# Central carbon metabolites and cofactors in parental Escherichia coli EcHW24 grown without isobutanol

Isobutanol is a candidate biofuel that is toxic to Escherichia coli and limits how much of it the bacterium can produce. This is the parental strain of a tolerance study, grown in NG50 minimal medium without isobutanol. A targeted set of glycolytic, pentose-phosphate and TCA-cycle intermediates, adenine nucleotides and redox cofactors was measured and expressed as a share of the measured panel.

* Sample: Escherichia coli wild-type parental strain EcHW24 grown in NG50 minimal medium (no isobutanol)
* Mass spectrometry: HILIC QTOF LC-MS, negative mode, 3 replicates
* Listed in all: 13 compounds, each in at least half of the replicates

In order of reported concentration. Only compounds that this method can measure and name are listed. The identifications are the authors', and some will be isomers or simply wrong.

* Fructose 1,6-bisphosphate
* ATP
* AMP
* Malic acid
* Citric acid or Isocitric acid
* Hexose phosphate
* NAD+
* ADP
* NADP+
* 2-Phosphoglyceric acid or 3-Phosphoglyceric acid
* 6-Phosphogluconic acid
* Acetyl-CoA
* FAD

Fructose 1,6-bisphosphate is the largest share, as expected for glucose-grown E. coli with high glycolytic flux. AMP is nearly as high as ATP and well above ADP, which may partly reflect nucleotide breakdown during sampling.